# Phospholipids and free fatty acids in the canine cancer cell line 1771 (negative-ion lipidomics)

1771 is one of a panel of canine tumour cell lines profiled to find lipid markers of ferroptosis sensitivity. Untreated cultured cells were washed, extracted with methyl-tert-butyl ether and analysed by negative-ion reversed-phase LC-MS. This mode covers membrane phospholipids (PC, PE, PI, PS, PG, cardiolipin), their lyso forms and free fatty acids. Ferroptosis is driven by the peroxidation of polyunsaturated acyl chains in membrane phospholipids, especially arachidonoyl- and adrenoyl-containing PE.

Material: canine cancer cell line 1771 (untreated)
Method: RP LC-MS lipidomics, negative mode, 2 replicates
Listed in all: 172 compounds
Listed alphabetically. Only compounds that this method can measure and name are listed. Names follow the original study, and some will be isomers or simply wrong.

Arachidonic acid
CL 16:0_16:0_16:0_18:1
CL 16:0_16:0_18:1_18:1
CL 16:0_16:0_18:1_20:4 (tentative)
CL 16:0_16:1_18:1_18:1
CL 16:1_18:1_18:1_18:1
CL 18:1_18:1_18:1_18:2
CL 18:1_18:1_18:2_18:2
DHA
FA 18:1
FA 20:2
FA 22:4
LPC 16:0
LPC 18:1
LPC O-16:0
LPE 16:0
LPE 18:0
LPE 20:2
LPE 20:4
LPE 22:4
LPE 22:5
LPE O-18:1
LPI 18:0
LPI 18:1
Palmitic acid
PC 14:0_14:0
PC 14:0_16:0
PC 14:0_16:1
PC 14:1_16:1
PC 15:0_16:0
PC 15:0_16:1
PC 15:1_16:1
PC 16:0_16:0
PC 16:0_16:1
PC 16:0_17:1
PC 16:0_18:0
PC 16:0_18:1
PC 16:0_18:3
PC 16:0_20:0
PC 16:0_20:4
PC 16:0_22:6
PC 16:1_17:1
PC 16:1_18:1
PC 16:1_18:2
PC 16:1_18:3
PC 17:0_18:0
PC 17:1_18:1
PC 17:1_20:2
PC 18:0_18:1
PC 18:0_20:4
PC 18:0_20:5
PC 18:0_22:3
PC 18:0_22:4
PC 18:0_22:5
PC 18:0_22:6
PC 18:1_18:1
PC 18:1_18:2
PC 18:1_19:1
PC 18:1_20:1
PC 18:1_20:2
PC 18:1_20:4
PC 18:1_22:2
PC 18:1_22:4
PC 18:1_22:5
PC 18:1_22:6
PC 20:1_20:3
PC 20:3_20:4
PC 20:4_22:5
PC O-16:0/14:0
PC O-16:0/16:0
PC O-16:0/16:1
PC O-16:0/20:4
PC O-16:0/22:1
PC O-18:0/16:0
PC O-18:0/18:1
PC O-18:0/20:4
PC O-18:0/22:1
PC O-18:0/22:4
PC O-18:1/16:0
PC O-18:1/16:1
PC O-18:1/20:4
PC O-20:0/16:0
PC O-22:0/16:0
PC P-16:0/16:0
PC P-16:1/20:4
PC P-16:1/22:4
PC P-18:1/20:4
PE 14:0_16:0
PE 14:0_16:1
PE 16:0/16:0
PE 16:0_16:1
PE 16:0_17:1
PE 16:0_18:0
PE 16:0_18:1
PE 16:0_18:3
PE 16:0_20:4
PE 16:0_22:6
PE 16:1_20:3
PE 17:0_20:4
PE 18:0_20:2
PE 18:0_20:4
PE 18:0_22:4
PE 18:0_22:5
PE 18:0_22:6
PE 18:0_24:4
PE 18:0_24:6 (tentative)
PE 18:1_18:2
PE 18:1_20:2
PE 18:1_22:6
PE O-18:0/16:0
PE O-18:0/20:2
PE O-18:0/20:3
PE O-18:0/22:2
PE O-18:1/16:0
PE O-18:1/20:2
PE O-18:1/22:4
PE O-20:1/22:4
PE P-16:0/22:4
PE P-18:0/20:4
PE P-18:0/20:5
PE P-18:0/22:5
PE P-18:1/20:2
PE P-18:1/22:2
PE P-18:1/22:4
PE P-18:1/22:5
PE P-18:1/22:6
PE P-20:0/22:6
PE P-20:1/22:2
PE P-20:1/22:5
PE P-22:1/20:4
PG 14:0_18:1
PG 15:0_18:1
PG 16:0/16:0
PG 16:0_18:1
PG 16:0_20:4
PG 17:0_18:1
PI 16:0_18:1
PI 16:0_24:4
PI 17:0_20:4
PI 18:0_18:1
PI 18:0_20:4
PI 18:0_22:4
PI 18:0_22:6
PI 18:1_18:1
PI 18:1_20:2
PI 18:1_20:4
PI 18:1_22:5
PI 18:1_22:6
PI O-18:1_20:4
PS 16:0_16:0
PS 16:0_18:0
PS 16:0_20:3
PS 16:1_17:0
PS 16:1_19:1
PS 18:0_18:1
PS 18:0_20:2
PS 18:0_20:3
PS 18:0_22:4
PS 18:1_18:1
PS 18:1_19:1
PS 18:2_20:3
PS 19:1_20:4 (tentative)
PS 20:3_20:3
PS 20:3_22:5
PS 20:3_22:6
PS O-18:1_16:1
PS O-18:1_18:1
PS O-18:1_20:4
PS P-18:1_16:1
PS P-18:1_18:1
PS P-18:1_20:4
Stearic acid

Ether-linked and plasmalogen PE species are numerous and often carry 20:4, 22:4, 22:5 or 22:6 chains, the kind of polyunsaturated ether phospholipids linked to ferroptosis susceptibility. Mitochondrial cardiolipins are also detected, mostly with 16:0, 16:1, 18:1 and 18:2 chains.